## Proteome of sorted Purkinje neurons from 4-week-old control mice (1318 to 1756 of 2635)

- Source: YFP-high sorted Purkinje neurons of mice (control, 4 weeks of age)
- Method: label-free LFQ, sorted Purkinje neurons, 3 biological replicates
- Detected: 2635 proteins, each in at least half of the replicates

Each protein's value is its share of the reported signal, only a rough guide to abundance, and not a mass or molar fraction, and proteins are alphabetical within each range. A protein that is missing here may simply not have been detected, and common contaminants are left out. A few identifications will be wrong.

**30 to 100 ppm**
Symbol	Name
Acox1	Peroxisomal acyl-coenzyme A oxidase 1
Acp1	Low molecular weight phosphotyrosine protein phosphatase
Agap3	Arf-GAP with GTPase, ANK repeat and PH domain-containing protein 3
Aldh1a1	Aldehyde dehydrogenase 1A1
Aqp4	Aquaporin-4
Arf6	ADP-ribosylation factor 6
Armc1	Armadillo repeat-containing protein 1
Banf1	Barrier-to-autointegration factor
Bcat1	Branched-chain-amino-acid aminotransferase, cytosolic
C1qtnf4	Complement C1q tumor necrosis factor-related protein 4
Cacybp	Calcyclin-binding protein
Cald1	Caldesmon 1
Ccdc127	Coiled-coil domain-containing protein 127
Cdh2	Cadherin-2
Chmp2a	Charged multivesicular body protein 2a
Cisd3	CDGSH iron-sulfur domain-containing protein 3, mitochondrial
Clec2l	C-type lectin domain family 2 member L
Clpb	Mitochondrial disaggregase
Coa6	Cytochrome c oxidase assembly factor 6 homolog
Crat	Carnitine O-acetyltransferase
Crk	Adapter molecule crk
Cryab	Alpha-crystallin B chain
Ctbp2	C-terminal-binding protein 2
Cttnbp2	Cortactin-binding protein 2
Dap3	Small ribosomal subunit protein mS29
Dcakd	Dephospho-CoA kinase domain-containing protein
Dctn4	Dynactin subunit 4
Dhrs1	Dehydrogenase/reductase SDR family member 1
Eci2	Enoyl-CoA delta isomerase 2
Ecsit	Evolutionarily conserved signaling intermediate in Toll pathway, mitochondrial
Eif4b	Eukaryotic translation initiation factor 4B
Elob	Elongin-B
Emc10	ER membrane protein complex subunit 10
Epb41l2	Band 4.1-like protein 2
Eps15l1	Epidermal growth factor receptor substrate 15-like 1
Eps8l2	Epidermal growth factor receptor kinase substrate 8-like protein 2
Ermn	Ermin
Fam210a	Protein FAM210A
Fau	Ubiquitin-like FUBI-ribosomal protein eS30 fusion protein
Fxr2	RNA-binding protein FXR2
Gabra1/Gabra2	Gamma-aminobutyric acid receptor subunit alpha-1
Gfm2	Ribosome-releasing factor 2, mitochondrial
Golgb1	Golgin B1
Gria1	Glutamate receptor 1
Grk2	Beta-adrenergic receptor kinase 1
Gspt1	Eukaryotic peptide chain release factor GTP-binding subunit ERF3A
Guk1	Guanylate kinase
Hebp1	Heme-binding protein 1
Hgs	Hepatocyte growth factor-regulated tyrosine kinase substrate
Higd2a	HIG1 domain family member 2A
Hip1r	Huntingtin-interacting protein 1-related protein
Hras	GTPase HRas
Hspa1a/Hspa1b	Heat shock 70 kDa protein 1A
Iba57	Iron-sulfur cluster assembly factor IBA57, mitochondrial
Iscu	Iron-sulfur cluster assembly enzyme ISCU
Kif13a	Kinesin-like protein KIF13A
Kif3a	Kinesin-like protein KIF3A
Lactb	Serine beta-lactamase-like protein LACTB, mitochondrial
Llgl1	Lethal(2) giant larvae protein homolog 1
Lyrm4	LYR motif-containing protein 4
M6pr	Cation-dependent mannose-6-phosphate receptor
Maoa	Amine oxidase [flavin-containing] A
Map4k4	Mitogen-activated protein kinase kinase kinase kinase 4
Mmgt1	ER membrane protein complex subunit 5
Mrpl11	Large ribosomal subunit protein uL11m
Mrpl15	Large ribosomal subunit protein uL15m
Mrpl28	Large ribosomal subunit protein bL28m
Mrpl3	Large ribosomal subunit protein uL3m
Mrps34	Small ribosomal subunit protein mS34
Mrps35	Small ribosomal subunit protein mS35
Mrps5	Small ribosomal subunit protein uS5m
Mrrf	Ribosome-recycling factor, mitochondrial
Nap1l1	Nucleosome assembly protein 1-like 1
Nckap1	Nck-associated protein 1
Necap1	Adaptin ear-binding coat-associated protein 1
Numa1	Nuclear mitotic apparatus protein 1
Pa2g4	Proliferation-associated protein 2G4
Pak2	Serine/threonine-protein kinase PAK 2
Pcbp2	Poly(rC)-binding protein 2
Phpt1	14 kDa phosphohistidine phosphatase
Pip4k2b	Phosphatidylinositol 5-phosphate 4-kinase type-2 beta
Plcb1	1-phosphatidylinositol 4,5-bisphosphate phosphodiesterase beta-1
Ppp1r16b	Protein phosphatase 1 regulatory inhibitor subunit 16B
Prss3b	trypsin
Prxl2b	Prostamide/prostaglandin F synthase
Psmd4	26S proteasome non-ATPase regulatory subunit 4
Psmd7	26S proteasome non-ATPase regulatory subunit 7
Ptpmt1	Phosphatidylglycerophosphatase and protein-tyrosine phosphatase 1
Rars1	Arginine--tRNA ligase, cytoplasmic
Rdx	Radixin
Reep5	Receptor expression-enhancing protein
Sco1	Protein SCO1 homolog, mitochondrial
Sdr39u1	Epimerase family protein SDR39U1
Sel1l	Protein sel-1 homolog 1
Sirt5	NAD-dependent protein deacylase sirtuin-5, mitochondrial
Skp1	S-phase kinase-associated protein 1
Slc27a4	Long-chain fatty acid transport protein 4
Slk	STE20-like serine/threonine-protein kinase
Snap47	Synaptosomal-associated protein 47
Snrpd1	Small nuclear ribonucleoprotein Sm D1
Snrpf	Small nuclear ribonucleoprotein F
Snx2	Sorting nexin-2
Snx27	Sorting nexin-27
Sparcl1	SPARC-like protein 1
Spcs2	Signal peptidase complex subunit 2
Syngr1	Synaptogyrin-1
Tecpr1	Tectonin beta-propeller repeat-containing protein 1
Tom1l2	TOM1-like protein 2
Tpp2	Tripeptidyl-peptidase 2
Tspan7	Tetraspanin-7
Ttyh1	Protein tweety homolog 1
Txn	Thioredoxin
Txn2	Thioredoxin, mitochondrial
Txnrd1	Thioredoxin reductase 1, cytoplasmic
Ugp2	UTP--glucose-1-phosphate uridylyltransferase
Upf1	Regulator of nonsense transcripts 1
Vps29	Vacuolar protein sorting-associated protein 29
Wars1	Tryptophan--tRNA ligase, cytoplasmic
Yars1	Tyrosine--tRNA ligase, cytoplasmic
Zdhhc17	Palmitoyltransferase ZDHHC17

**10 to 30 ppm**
Gene name	Description
Abcf2	ATP-binding cassette sub-family F member 2
Abhd11	sn-1-specific diacylglycerol lipase ABHD11
Abhd16a	Phosphatidylserine lipase ABHD16A
Abhd3	Phospholipase ABHD3
Abi2	Abl interactor 2
Abi3	ABI gene family member 3
Acot1	Acyl-coenzyme A thioesterase 1
Acox3	Peroxisomal acyl-coenzyme A oxidase 3
Adam22	Disintegrin and metalloproteinase domain-containing protein 22
Adsl	Adenylosuccinate lyase
Agk	Acylglycerol kinase, mitochondrial
Agpat1	1-acyl-sn-glycerol-3-phosphate acyltransferase alpha
Ahcyl2	Putative adenosylhomocysteinase 3
Ajm1	Apical junction component 1 homolog
Akr1b10	aldose reductase
Alad	Delta-aminolevulinic acid dehydratase
Aldh9a1	4-trimethylaminobutyraldehyde dehydrogenase
Als2	Alsin
Amer2	APC membrane recruitment protein 2
Ap3s1	AP-3 complex subunit sigma-1
Aplp1	Amyloid beta precursor like protein 1
Appl1	DCC-interacting protein 13-alpha
Appl2	DCC-interacting protein 13-beta
Arcn1	Coatomer subunit delta
Arfgap2	ADP-ribosylation factor GTPase-activating protein 2
Arhgap5	Rho GTPase-activating protein 5
Arl8a	ADP-ribosylation factor-like protein 8A
Armh4	Armadillo-like helical domain-containing protein 4
Arrb1	Beta-arrestin-1
Bcat2	Branched-chain-amino-acid aminotransferase, mitochondrial
Bclaf1	Bcl-2-associated transcription factor 1
Blmh	Bleomycin hydrolase
Blvra	Biliverdin reductase A
Bola1	BolA-like protein 1
Brsk2	BR serine/threonine kinase 2
Btf3l4	Transcription factor BTF3 homolog 4
Camkk2	Calcium/calmodulin-dependent protein kinase kinase 2
Capns1	Calpain small subunit 1
Caprin1	Caprin-1
Carmil2	Capping protein, Arp2/3 and myosin-I linker protein 2
Ccdc51	Mitochondrial potassium channel
Ccdc92	Coiled-coil domain-containing protein 92
Cdc42bpa	Serine/threonine-protein kinase MRCK alpha
Cdh13	Cadherin-13
Cdv3	Protein CDV3
Cep170	Centrosomal protein of 170 kDa
Cep170b	Centrosomal protein of 170 kDa protein B
Cfap57	Cilia- and flagella-associated protein 57
Chchd10	Coiled-coil-helix-coiled-coil-helix domain containing 10
Chmp1a	Charged multivesicular body protein 1a
Chst2	Carbohydrate sulfotransferase 2
Chtop	Chromatin target of PRMT1 protein
Clic1	Chloride intracellular channel protein 1
Clip2	CAP-Gly domain-containing linker protein 2
Clu	Clusterin
Cmc1	COX assembly mitochondrial protein homolog
Cnpy3	Protein canopy homolog 3
Cnpy4	Protein canopy homolog 4
Cops2	COP9 signalosome complex subunit 2
Cops3	COP9 signalosome complex subunit 3
Cops4	COP9 signalosome complex subunit 4
Cops8	COP9 signalosome complex subunit 8
Coq6	Ubiquinone biosynthesis monooxygenase COQ6, mitochondrial
Cox4i2	Cytochrome c oxidase subunit 4 isoform 2, mitochondrial
Cpne1	Copine-1
Crkl	Crk-like protein
Crym	Ketimine reductase mu-crystallin
Cyb5a	Cytochrome b5
Cyb5r1	NADH-cytochrome b5 reductase 1
Cyth2	Cytohesin-2
Dclk1	Serine/threonine-protein kinase DCLK1
Ddx3y	ATP-dependent RNA helicase DDX3Y
Degs1	Sphingolipid delta(4)-desaturase DES1
Dhodh	Dihydroorotate dehydrogenase (quinone), mitochondrial
Dipk1b	Divergent protein kinase domain 1B
Dlg4	Disks large homolog 4
Dlgap1	Disks large-associated protein 1
Dlgap4	Disks large-associated protein 4
Dnajc19	Mitochondrial import inner membrane translocase subunit TIM14
Dnm2	Dynamin-2
Dnpep	Aspartyl aminopeptidase
Dock9	Dedicator of cytokinesis protein 9
Dpy30	Protein dpy-30 homolog
Dst	Dystonin
Dtd1	D-aminoacyl-tRNA deacylase 1
Dync1i2	Cytoplasmic dynein 1 intermediate chain 2
Dync1li2	Cytoplasmic dynein 1 light intermediate chain 2
Eef1b	Elongation factor 1-beta
Eef1e1	Eukaryotic translation elongation factor 1 epsilon-1
Eif2s1	Eukaryotic translation initiation factor 2 subunit 1
Eif3i	Eukaryotic translation initiation factor 3 subunit I
Eif4a2	Eukaryotic initiation factor 4A-II
Elmo1	Engulfment and cell motility protein 1
Emd	Emerin
Epb41	Protein 4.1
Epn1	Epsin-1
Erh	Enhancer of rudimentary homolog
Fah	Fumarylacetoacetase
Fam107b	Protein FAM107B
Fam185a	Protein FAM185A
Fam3c	Protein FAM3C
Fdx1	Adrenodoxin, mitochondrial
Fdxr	NADPH:adrenodoxin oxidoreductase, mitochondrial
Fgg	Fibrinogen gamma chain
Fhad1	Forkhead-associated domain-containing protein 1
Fis1	Mitochondrial fission 1 protein
Fkbp8	Peptidyl-prolyl cis-trans isomerase FKBP8
Flot1	Flotillin-1
Fn3krp	Ketosamine-3-kinase
Ftl1	Ferritin light chain 1
Fxr1	RNA-binding protein FXR1
Gabarapl2	Gamma-aminobutyric acid receptor-associated protein-like 2
Gabbr1	Gamma-aminobutyric acid type B receptor subunit 1
Gad2	Glutamate decarboxylase 2
Gak	Cyclin-G-associated kinase
Galnt2	Polypeptide N-acetylgalactosaminyltransferase 2
Gapdhs	Glyceraldehyde-3-phosphate dehydrogenase, testis-specific
Gart	Trifunctional purine biosynthetic protein adenosine-3
Gclm	Glutamate--cysteine ligase regulatory subunit
Gcsh	Glycine cleavage system H protein, mitochondrial
Gde1	Glycerophosphodiester phosphodiesterase 1
Gfer	FAD-linked sulfhydryl oxidase ALR
Git2	GIT ArfGAP 2
Gja1	Gap junction alpha-1 protein
Glb1	Beta-galactosidase
Glipr2	Golgi-associated plant pathogenesis-related protein 1
Gna11	Guanine nucleotide-binding protein subunit alpha-11
Gng5	Guanine nucleotide-binding protein G(I)/G(S)/G(O) subunit gamma-5
Gng7	Guanine nucleotide-binding protein G(I)/G(S)/G(O) subunit gamma-7
Gpr107	Protein GPR107
Gria3	Glutamate receptor 3
Gsta4	Glutathione S-transferase A4
Gsto1	Glutathione S-transferase omega-1
Gstz1	Maleylacetoacetate isomerase
Hadh	Hydroxyacyl-coenzyme A dehydrogenase, mitochondrial
Hapln4	Hyaluronan and proteoglycan link protein 4
Hdhd3	Haloacid dehalogenase-like hydrolase domain-containing protein 3
Hnrnpd	Heterogeneous nuclear ribonucleoprotein D0
Hnrnph1	Heterogeneous nuclear ribonucleoprotein H
Hnrnpr	Heterogeneous nuclear ribonucleoprotein Q
Hnrnpul1	Heterogeneous nuclear ribonucleoprotein U-like protein 1
Hpca	Neuron-specific calcium-binding protein hippocalcin
Hprt1	Hypoxanthine-guanine phosphoribosyltransferase
Hspa2	Heat shock-related 70 kDa protein 2
Htra1	Serine protease HTRA1
Hycc2	Hyccin 2
Impdh2	Inosine-5'-monophosphate dehydrogenase 2
Isoc2a	Isochorismatase domain-containing protein 2A
Jup	Junction plakoglobin
Kcnab1	Voltage-gated potassium channel subunit beta-1
Kcnc1	Voltage-gated potassium channel KCNC1
Kcnd2	A-type voltage-gated potassium channel KCND2
Khdrbs1	KH domain-containing, RNA-binding, signal transduction-associated protein 1
Kyat3	Kynurenine--oxoglutarate transaminase 3
Lamb1	Laminin subunit beta-1
Lancl1	Glutathione S-transferase LANCL1
Lancl2	LanC-like protein 2
Large1	Xylosyl- and glucuronyltransferase LARGE1
Larp1	La-related protein 1
Lgalsl	Galectin-related protein
Lingo3	Leucine-rich repeat and immunoglobulin-like domain-containing nogo receptor-interacting protein 3
Lrrc59	Leucine-rich repeat-containing protein 59
Luc7l2	Putative RNA-binding protein Luc7-like 2
Lyrm9	LYR motif-containing protein 9
Maneal	Glycoprotein endo-alpha-1,2-mannosidase-like protein
Map2k4	Dual specificity mitogen-activated protein kinase kinase 4
Mapk8ip3	C-Jun-amino-terminal kinase-interacting protein 3
Mapre1	Microtubule-associated protein RP/EB family member 1
Mark2	Serine/threonine-protein kinase MARK2
Mark4	MAP/microtubule affinity-regulating kinase 4
Mbnl2/Mbnl1	Muscleblind-like protein 2
Mecp2	Methyl-CpG-binding protein 2
Mical3	[F-actin]-monooxygenase MICAL3
Mix23	Protein MIX23
Mogs	Mannosyl-oligosaccharide glucosidase
Mrpl13	Large ribosomal subunit protein uL13m
Mrpl17	Large ribosomal subunit protein bL17m
Mrpl2	Large ribosomal subunit protein uL2m
Mrpl43	Large ribosomal subunit protein mL43
Mrps11	Small ribosomal subunit protein uS11m
Mrps16	Small ribosomal subunit protein bS16m
Mrps2	Small ribosomal subunit protein uS2m
Mrps23	Small ribosomal subunit protein mS23
Mrps26	Small ribosomal subunit protein mS26
Mrps28	Small ribosomal subunit protein bS1m
Mrps31	Small ribosomal subunit protein mS31
Mrps7	Small ribosomal subunit protein uS7m
Mrps9	Small ribosomal subunit protein uS9m
Mtch1	Mitochondrial carrier homolog 1
Mtdh	Protein LYRIC
Mtfr1l	Mitochondrial fission regulator 1-like
Mthfd1l	Monofunctional C1-tetrahydrofolate synthase, mitochondrial
Myo1d	Unconventional myosin-Id
Naa16/Naa15	N-alpha-acetyltransferase 16, NatA auxiliary subunit
Naca	Nascent polypeptide-associated complex subunit alpha
Nars1	Asparagine--tRNA ligase, cytoplasmic
Ndrg1	Protein NDRG1
Ndufaf4	NADH dehydrogenase [ubiquinone] 1 alpha subcomplex assembly factor 4
Nedd4	E3 ubiquitin-protein ligase NEDD4
Nenf	Neudesin
Nit2	Omega-amidase NIT2
Nptxr	Neuronal pentraxin receptor
Nutf2	Nuclear transport factor 2
Osbpl1a	Oxysterol-binding protein-related protein 1
Pacs1	Phosphofurin acidic cluster sorting protein 1
Paics	Bifunctional phosphoribosylaminoimidazole carboxylase/phosphoribosylaminoimidazole succinocarboxamide synthetase
Pdcd5	Programmed cell death protein 5
Pde4d	3',5'-cyclic-AMP phosphodiesterase 4D
Pdk2	[Pyruvate dehydrogenase (acetyl-transferring)] kinase isozyme 2, mitochondrial
Pelo	Protein pelota homolog
Pfdn6	Prefoldin subunit 6
Phyhipl	Phytanoyl-CoA hydroxylase-interacting protein-like
Picalm	Phosphatidylinositol-binding clathrin assembly protein
Pkia	cAMP-dependent protein kinase inhibitor alpha
Pkp4	Plakophilin-4
Plcb3	1-phosphatidylinositol 4,5-bisphosphate phosphodiesterase beta-3
Plcxd3	PI-PLC X domain-containing protein 3
Plgrkt	Plasminogen receptor (KT)
Plpp3	Phospholipid phosphatase 3
Plxna1	Plexin-A1
Ppfia2	Liprin-alpha-2
Ppl	Periplakin
Ppp2r5d	Serine/threonine-protein phosphatase 2A 56 kDa regulatory subunit
Ppp2r5e	Serine/threonine-protein phosphatase 2A 56 kDa regulatory subunit epsilon isoform
Ppp3cb	Serine/threonine-protein phosphatase 2B catalytic subunit beta isoform
Preb	Guanine nucleotide-exchange factor SEC12
Prkacb	cAMP-dependent protein kinase catalytic subunit beta
Prkar2b	cAMP-dependent protein kinase type II-beta regulatory subunit
Prkce	Protein kinase C epsilon type
Prkg1	cGMP-dependent protein kinase 1
Prpf8	Pre-mRNA-processing-splicing factor 8
Prps1	Ribose-phosphate pyrophosphokinase 1
Prune2	Protein prune homolog 2
Psd2	PH and SEC7 domain-containing protein 2
Psip1	PC4 and SFRS1-interacting protein
Psma4	Proteasome subunit alpha type-4
Psmd1	26S proteasome non-ATPase regulatory subunit 1
Psmd3	26S proteasome non-ATPase regulatory subunit 3
Psmd6	26S proteasome non-ATPase regulatory subunit 6
Psmd9	26S proteasome non-ATPase regulatory subunit 9
Ptma	Prothymosin alpha
Ptpa	Serine/threonine-protein phosphatase 2A activator
Ptpn11	Tyrosine-protein phosphatase non-receptor type 11
Ptpn2	Tyrosine-protein phosphatase non-receptor type 2
Ptpn4	Tyrosine-protein phosphatase non-receptor type 4
Ptprm	Receptor-type tyrosine-protein phosphatase mu
Pyurf	Protein preY, mitochondrial
Rab21	Ras-related protein Rab-21
Rabep1	Rab GTPase-binding effector protein 1
Rad50	DNA repair protein RAD50
Rap1b	Ras-related protein Rap-1b
Rbm3	RNA-binding protein 3
Rbx1	E3 ubiquitin-protein ligase RBX1
Rcn2	Reticulocalbin-2
Reep2	Receptor expression-enhancing protein 2
Rexo2	Oligoribonuclease, mitochondrial
Rhot1	Mitochondrial Rho GTPase 1
Rnps1	RNA-binding protein with serine-rich domain 1
Rogdi	Protein rogdi homolog
Rtn3	Reticulon-3
Rtn4ip1	NAD(P)H oxidoreductase RTN4IP1, mitochondrial
Safb	Scaffold attachment factor B1
Samd14	Sterile alpha motif domain-containing protein 14
Sap18	Histone deacetylase complex subunit SAP18
Sar1b	Small COPII coat GTPase SAR1B
Sars2	Serine--tRNA ligase, mitochondrial
Sbk1	Serine/threonine-protein kinase SBK1
Scg5	Neuroendocrine protein 7B2
Sec23a	Protein transport protein Sec23A
Sec31a	Protein transport protein Sec31A
Sec61b	Protein transport protein Sec61 subunit beta
Sec61g	Protein transport protein Sec61 subunit gamma
Sema7a	Semaphorin-7A
Septin9	Septin-9
Serbp1	SERPINE1 mRNA-binding protein 1
Sgta	Small glutamine-rich tetratricopeptide repeat-containing protein alpha
Shisa6	Protein shisa-6
Slc25a13	Electrogenic aspartate/glutamate antiporter SLC25A13, mitochondrial
Slc2a3	Solute carrier family 2, facilitated glucose transporter member 3
Slc6a17	Sodium-dependent neutral amino acid transporter SLC6A17
Snd1	Staphylococcal nuclease domain-containing protein 1
Snrpb/Snrpn	Small nuclear ribonucleoprotein-associated protein B
Snrpe	Small nuclear ribonucleoprotein E
Snx1	Sorting nexin-1
Snx4	Sorting nexin-4
Snx5	Sorting nexin-5
Snx6	Sorting nexin-6
Son	Protein SON
Sort1	Sortilin
Sptbn4	Spectrin beta chain
Srsf4	Serine/arginine-rich splicing factor 4
Srsf7	Serine/arginine-rich splicing factor 7
Stmn3	Stathmin-3
Stub1	E3 ubiquitin-protein ligase CHIP
Stxbp5	Syntaxin-binding protein 5
Stxbp5l	Syntaxin-binding protein 5-like
Syngr3	Synaptogyrin-3
Synpr	Synaptoporin
Syp	Synaptophysin
Tdrkh	Tudor and KH domain-containing protein
Tiam1	Rho guanine nucleotide exchange factor TIAM1
Tmsb10	Thymosin beta-10
Top1	DNA topoisomerase 1
Tpd52	Tumor protein D52
Tra2b	Transformer-2 protein homolog beta
Trnt1	CCA tRNA nucleotidyltransferase 1, mitochondrial
Tsnax	Translin-associated protein X
Tubb1	Tubulin beta-1 chain
Txndc5	Thioredoxin domain-containing protein 5
Uba2	SUMO-activating enzyme subunit 2
Ube2l3	Ubiquitin-conjugating enzyme E2 L3
Ubqln1	Ubiquilin-1
Uso1	General vesicular transport factor p115
Vbp1	Prefoldin subunit 3
Vps28	Vacuolar protein sorting-associated protein 28 homolog
Vti1b	Vesicle transport through interaction with t-SNAREs homolog 1B
Wasf3	Actin-binding protein WASF3
Wdr47	WD repeat-containing protein 47
Wdr48	WD repeat-containing protein 48